== Bos taurus Ficolin-2 (FCN2) ==

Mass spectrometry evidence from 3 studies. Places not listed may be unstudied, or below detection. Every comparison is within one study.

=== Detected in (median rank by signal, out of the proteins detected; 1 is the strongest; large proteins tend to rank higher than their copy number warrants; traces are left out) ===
- milk somatic cells — no. 620 of 1500 (1 study)

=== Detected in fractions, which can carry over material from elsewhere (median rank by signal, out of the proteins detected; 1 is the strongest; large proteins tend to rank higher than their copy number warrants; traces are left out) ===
- blood serum, filter-retained particles — no. 35 of 1100 (1 study)
- fetal bovine serum, small extracellular vesicles — no. 240 of 800 (1 study)